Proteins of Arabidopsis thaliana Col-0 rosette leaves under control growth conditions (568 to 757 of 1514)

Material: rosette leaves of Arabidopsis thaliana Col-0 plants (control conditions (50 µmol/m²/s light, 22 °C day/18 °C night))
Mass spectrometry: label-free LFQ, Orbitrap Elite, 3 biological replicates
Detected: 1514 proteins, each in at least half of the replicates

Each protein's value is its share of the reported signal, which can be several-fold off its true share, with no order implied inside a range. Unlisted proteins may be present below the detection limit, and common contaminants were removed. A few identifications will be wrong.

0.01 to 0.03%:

| symbol | protein name |
| --- | --- |
| ABCI8 | Iron-sulfur cluster assembly SufBD family protein ABCI8, chloroplastic |
| ACLB-2 | ATP-citrate synthase beta chain protein 2 |
| AGAL3 | Alpha-galactosidase 3 |
| AIP1-2 | Actin-interacting protein 1-2 |
| AKR2A | Ankyrin repeat domain-containing protein 2A |
| ALDH5F1 | Succinate-semialdehyde dehydrogenase, mitochondrial |
| ARD3 | Acireductone dioxygenase 3 |
| AT1G01080 | RNA-binding (RRM/RBD/RNP motifs) family protein |
| At1g54690/At1g08880 | Probable histone H2AXb |
| At1g58270 | TRAF-like family protein |
| At1g66100 | Probable thionin-2.4 |
| AT1G67350 | unknown protein |
| At1g70730 | Probable phosphoglucomutase, cytoplasmic 2 |
| At1g75280 | Isoflavone reductase homolog P3 |
| At1g78850 | EP1-like glycoprotein 3 |
| At2g03420 | unknown protein |
| AT2G35040 | AICARFT/IMPCHase bienzyme family protein |
| At2g40660 | Nucleic acid-binding, OB-fold-like protein |
| At2g44310 | Calcium-binding EF-hand family protein |
| At3g05900 | neurofilament protein-related |
| At3g07470 | Protein of unknown function, DUF538 |
| AT3G07480.1 | 2Fe-2S ferredoxin-like superfamily protein |
| AT3G11930 | Adenine nucleotide alpha hydrolases-like superfamily protein |
| At3g13860 | Chaperonin CPN60-like 2, mitochondrial |
| AT3G19010 | 2-oxoglutarate (2OG) and Fe(II)-dependent oxygenase superfamily protein |
| AT3G52990 | Pyruvate kinase family protein |
| At3g58140 | Phenylalanine--tRNA ligase, chloroplastic/mitochondrial |
| At4g18440 | L-Aspartase-like family protein |
| AT4G18810 | NAD(P)-binding Rossmann-fold superfamily protein |
| At4g28400 | Probable protein phosphatase 2C 58 |
| AT5G48220 | Aldolase-type TIM barrel family protein |
| At5g57040 | Lactoylglutathione lyase / glyoxalase I family protein |
| At5g63680 | Pyruvate kinase family protein |
| At5g64460 | Phosphoglycerate mutase-like protein 1 |
| ATP1 | Probable pterin-4-alpha-carbinolamine dehydratase, chloroplastic |
| ATS1 | Glycerol-3-phosphate acyltransferase, chloroplastic |
| ATTI6 | Defensin-like protein 197 |
| BCCP1 | Biotin carboxyl carrier protein of acetyl-CoA carboxylase 1, chloroplastic |
| BGLU18 | Beta-D-glucopyranosyl abscisate beta-glucosidase |
| BPA1 | Binding partner of ACD11 1 |
| CAD4 | Cinnamyl alcohol dehydrogenase 4 |
| CARB | Carbamoyl phosphate synthase arginine-specific large chain, chloroplastic |
| CCT2 | T-complex protein 1 subunit beta |
| CCT3 | T-complex protein 1 subunit gamma |
| CIB22 | NADH dehydrogenase [ubiquinone] 1 beta subcomplex subunit 9 |
| CLPB3 | Chaperone protein ClpB3, chloroplastic |
| CLPT1 | ATP-dependent Clp protease ATP-binding subunit CLPT1, chloroplastic |
| CML27 | Probable calcium-binding protein CML27 |
| CP33 | RNA-binding protein CP33, chloroplastic |
| CRRSP38 | Cysteine-rich repeat secretory protein 38 |
| CTPA2 | Carboxyl-terminal-processing peptidase 2, chloroplastic |
| CXE12 | Probable carboxylesterase 12 |
| DAP | LL-diaminopimelate aminotransferase, chloroplastic |
| DCP5 | Protein decapping 5 |
| DEGP5 | Protease Do-like 5, chloroplastic |
| DJ1A | Protein DJ-1 homolog A |
| DJ1B | Protein DJ-1 homolog B |
| DPE2 | 4-alpha-glucanotransferase DPE2 |
| EMB2360 | Glutathione reductase, chloroplastic |
| EMB86 | Alanine--tRNA ligase, chloroplastic/mitochondrial |
| ERD10 | Dehydrin ERD10 |
| FKBP16-1 | Peptidyl-prolyl cis-trans isomerase FKBP16-1, chloroplastic |
| FKBP19 | Peptidyl-prolyl cis-trans isomerase FKBP19, chloroplastic |
| FOLD4 | Bifunctional protein FolD 4, chloroplastic |
| FQR1/At4g27270 | NAD(P)H dehydrogenase (quinone) FQR1 |
| FTRA1 | Ferredoxin-thioredoxin reductase subunit A1, chloroplastic |
| FTSH5 | ATP-dependent zinc metalloprotease FTSH 5, chloroplastic |
| GATB | Glutamyl-tRNA(Gln) amidotransferase subunit B, chloroplastic/mitochondrial |
| GLX1 | Lactoylglutathione lyase GLX1 |
| GRF10 | 14-3-3-like protein GF14 epsilon |
| GRF4 | 14-3-3-like protein GF14 phi |
| GRF6/GRF8 | 14-3-3-like protein G-BOX factor 14 lambda |
| GSTL3 | Glutathione S-transferase L3 |
| GWD1 | Alpha-glucan water dikinase 1, chloroplastic |
| GWD3 | Phosphoglucan, water dikinase, chloroplastic |
| HEME2 | Uroporphyrinogen decarboxylase 2, chloroplastic |
| HHL1 | Protein HHL1, chloroplastic |
| HOL1 | Thiocyanate methyltransferase 1 |
| HOP1 | Hsp70-Hsp90 organizing protein 1 |
| IAR4 | Pyruvate dehydrogenase E1 component subunit alpha-2, mitochondrial |
| IDH1/IDH3 | Isocitrate dehydrogenase [NAD] regulatory subunit 1, mitochondrial |
| ISPD | 2-C-methyl-D-erythritol 4-phosphate cytidylyltransferase, chloroplastic |
| ISPH | 4-hydroxy-3-methylbut-2-enyl diphosphate reductase, chloroplastic |
| LLP | Lectin-like protein |
| MES10 | Methylesterase 10 |
| METK3 | S-adenosylmethionine synthase 3 |
| MFP1 | MAR-binding filament-like protein 1 |
| OASC | Cysteine synthase, mitochondrial |
| OEP161 | Outer envelope pore protein 16-1, chloroplastic |
| OMT1 | Flavone 3'-O-methyltransferase 1 |
| OTC | Ornithine transcarbamylase, chloroplastic |
| P5CSA | Delta-1-pyrroline-5-carboxylate synthase A |
| PAP2 | Probable plastid-lipid-associated protein 2, chloroplastic |
| PBP1 | PYK10-binding protein 1 |
| PGD2 | 6-phosphogluconate dehydrogenase, decarboxylating 2 |
| PGD3 | 6-phosphogluconate dehydrogenase, decarboxylating 3, chloroplastic |
| PHOS32 | Universal stress protein PHOS32 |
| PHOT2 | Phototropin-2 |
| PHS1 | Alpha-glucan phosphorylase 1 |
| PKP1 | Plastidial pyruvate kinase 1, chloroplastic |
| PNP1 | Polyribonucleotide nucleotidyltransferase 1, chloroplastic |
| POP2 | Gamma-aminobutyrate transaminase POP2, mitochondrial |
| RANBP1C | Ran-binding protein 1 homolog c |
| RD29A | Low-temperature-induced 78 kDa protein |
| RP1 | Pyruvate, phosphate dikinase regulatory protein 1, chloroplastic |
| RPL15 | Large ribosomal subunit protein uL15c |
| RPL3A | Large ribosomal subunit protein uL3c |
| RPL4 | Large ribosomal subunit protein uL4c |
| RPS15AD/RPS15AA | Small ribosomal subunit protein uS8x |
| RPS2B/RPS2A/RPS2D | Small ribosomal subunit protein uS5y/uS5u/uS5v |
| RPS3AA | Small ribosomal subunit protein eS1z |
| RPS8A | Small ribosomal subunit protein eS8z |
| RPT6A/RPT6B | 26S proteasome regulatory subunit 8 homolog A |
| SAL1 | 3'(2'),5'-bisphosphate nucleotidase 1 |
| SAM1 | S-adenosylmethionine synthase 1 |
| STR16 | Thiosulfate sulfurtransferase 16, chloroplastic |
| SUFE1 | SufE-like protein 1, chloroplastic/mitochondrial |
| TATB | Sec-independent protein translocase protein TATB, chloroplastic |
| TIC62 | Protein TIC 62, chloroplastic |
| TIM10 | Mitochondrial import inner membrane translocase subunit TIM10 |
| TIM9 | Mitochondrial import inner membrane translocase subunit TIM9 |
| TSN2 | Ribonuclease TUDOR 2 |
| UGD3 | UDP-glucose 6-dehydrogenase 3 |
| UGP1 | UTP--glucose-1-phosphate uridylyltransferase 1 |
| VHA-G1 | V-type proton ATPase subunit G1 |
| VHA-G2 | V-type proton ATPase subunit G2 |
| VLN3 | Villin-3 |
| WPP2 | WPP domain-containing protein 2 |

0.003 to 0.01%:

| gene | protein |
| --- | --- |
| AMC4 | Metacaspase-4 |
| AMY3 | Alpha-amylase 3, chloroplastic |
| ASP2 | Aspartate aminotransferase, cytoplasmic isozyme 1 |
| At1g17220 | Translation initiation factor IF-2, chloroplastic |
| At1g29670 | GDSL esterase/lipase At1g29670 |
| At1g29880 | Glycine--tRNA ligase, mitochondrial 1 |
| AT1G52730 | Transducin/WD40 repeat-like superfamily protein |
| AT1G56050.1 | GTP-binding protein-related |
| At1g70820 | phosphoglucomutase, putative / glucose phosphomutase, putative |
| At1g80480 | plastid transcriptionally active 17 |
| At2g30170 | Probable protein phosphatase 2C 26 |
| AT4G39960.1 | Molecular chaperone Hsp40/DnaJ family protein |
| AT5G13420.1 | Aldolase-type TIM barrel family protein |
| At5g13980 | Probable alpha-mannosidase At5g13980 |
| At5g19370 | Rhodanese-like/PpiC domain-containing protein 12, chloroplastic |
| At5g47890 | NADH dehydrogenase [ubiquinone] 1 alpha subcomplex subunit 2 |
| AT5G62350.1 | Plant invertase/pectin methylesterase inhibitor superfamily protein |
| BXL1 | Beta-D-xylosidase 1 |
| CCT5 | T-complex protein 1 subunit epsilon |
| CCT8 | T-complex protein 1 subunit theta |
| CEQORH | Chloroplast envelope quinone oxidoreductase homolog |
| CHLH | Magnesium-chelatase subunit ChlH, chloroplastic |
| CRT3 | Calreticulin-3 |
| CYCLASE1/CYCLASE3 | Cyclase-like protein 1 |
| DRP2B | Dynamin-2B |
| DRT102 | DNA damage-repair/toleration protein DRT102 |
| DSK2B | Ubiquitin domain-containing protein DSK2b |
| EBP1 | ERBB-3 BINDING PROTEIN 1 |
| ECT2 | YTH domain-containing protein ECT2 |
| FKBP20-2 | Peptidyl-prolyl cis-trans isomerase FKBP20-2, chloroplastic |
| FLA2 | Fasciclin-like arabinogalactan protein 2 |
| FTSZ2-1 | Cell division protein FtsZ homolog 2-1, chloroplastic |
| FUM1 | Fumarate hydratase 1, mitochondrial |
| GAMMACA3 | Gamma carbonic anhydrase 3, mitochondrial |
| GLN1-1 | Glutamine synthetase cytosolic isozyme 1-1 |
| GLT1 | Glutamate synthase 1 [NADH], chloroplastic |
| GRXS12 | Monothiol glutaredoxin-S12, chloroplastic |
| HCF244 | Protein HIGH CHLOROPHYLL FLUORESCENCE PHENOTYPE 244, chloroplastic |
| HISN4 | Imidazole glycerol phosphate synthase hisHF, chloroplastic |
| HISN8 | Histidinol dehydrogenase, chloroplastic |
| IMDH2 | 3-isopropylmalate dehydrogenase 2, chloroplastic |
| IPMS2 | 2-isopropylmalate synthase 2, chloroplastic |
| KAT5 | 3-ketoacyl-CoA thiolase 5, peroxisomal |
| MBF1A/MBF1B | Multiprotein-bridging factor 1a |
| NTF2 | Nuclear transport factor 2 |
| PAP12 | Probable plastid-lipid-associated protein 12, chloroplastic |
| PAP9 | Probable plastid-lipid-associated protein 9, chloroplastic |
| petA | Cytochrome f |
| PGI1 | Glucose-6-phosphate isomerase 1, chloroplastic |
| PLAT2 | PLAT domain-containing protein 2 |
| PLDALPHA1 | Phospholipase D alpha 1 |
| QCR6-1 | Cytochrome b-c1 complex subunit 6-1, mitochondrial |
| RBG2 | Glycine-rich RNA-binding protein 2, mitochondrial |
| RPL7B | Large ribosomal subunit protein uL30y |
| RPN7 | 26S proteasome non-ATPase regulatory subunit 6 homolog |
| RPS18A | Small ribosomal subunit protein uS13z/uS13y/uS13x |
| RPS7B | Small ribosomal subunit protein eS7y |
| RPT3 | 26S proteasome regulatory subunit 6B homolog |
| SIR | Assimilatory sulfite reductase (ferredoxin), chloroplastic |
| SS1 | Starch synthase 1, chloroplastic/amyloplastic |
| TIC40 | Protein TIC 40, chloroplastic |
| TIF4A-2 | Eukaryotic initiation factor 4A-2 |